Anionic lipids in fibrotic versus mildly diseased bicuspid aortic valve tissue from women with aortic stenosis

Women with a congenitally bicuspid aortic valve had the valve replaced because of severe aortic stenosis. The excised valves were dissected into mildly diseased, fibrotic and calcific pieces, and fibrotic pieces are compared here with mildly diseased ones. Targeted negative-mode LC-MS measured anionic phospholipids, lysophospholipids and GM3 gangliosides. A bicuspid valve has two leaflets instead of three and tends to develop fibro-calcific disease earlier.

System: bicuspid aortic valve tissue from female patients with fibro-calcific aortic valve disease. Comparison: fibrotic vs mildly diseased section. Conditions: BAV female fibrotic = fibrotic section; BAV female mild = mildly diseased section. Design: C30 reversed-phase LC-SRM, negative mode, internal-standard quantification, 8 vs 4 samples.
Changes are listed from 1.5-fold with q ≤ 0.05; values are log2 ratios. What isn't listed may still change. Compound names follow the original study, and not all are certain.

Of 64 compounds tested, 18 were higher and none lower in “BAV female fibrotic” than in “BAV female mild”.

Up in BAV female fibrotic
- LPI 18:1; +2.2, 8/8 agree, q=0.003
- LPI 20:4; +2.0, 8/8 agree, q=0.003
- GM3 39:1;O2; +1.6, 8/8 agree, q=0.01
- LPI 18:0; +1.4, 8/8 agree, q=0.01
- GM3 34:2;O2; +1.4, 8/8 agree, q=0.02
- LPS 20:4; +1.3, 8/8 agree, q=0.02
- PI 16:0_16:1; +1.3, 8/8 agree, q=0.02
- GM3 18:1;O2/16:0; +1.2, 8/8 agree, q=0.03
- PI 18:0_22:6; +1.1, 8/8 agree, q=0.009
- GM3 40:2;O2; +1.1, 8/8 agree, q=0.02
- GM3 18:1;O2/18:0; +1.1, 8/8 agree, q=0.04
- PI 16:0_22:6; +1.0, 8/8 agree, q=0.04
- LPS 18:0; +0.9, 7/8 agree, q=0.03
- PI 16:0_16:0; +0.9, 8/8 agree, q=0.02
- PI 16:0_18:1; +0.9, 8/8 agree, q=0.03
- PI 18:0_18:1; +0.9, 8/8 agree, q=0.03
- PI 17:0_18:2; +0.8, 8/8 agree, q=0.03
- PI 17:0_20:4; +0.8, 8/8 agree, q=0.03

All of the changes are increases. They fall into three groups: lysophospholipids (LPI 18:1 at about 4.5-fold, LPI 20:4, LPI 18:0, LPS 20:4 and LPS 18:0), GM3 gangliosides, and a broad set of phosphatidylinositols. The rise in lysophospholipids is consistent with phospholipase activity on lipids deposited in fibrotic tissue.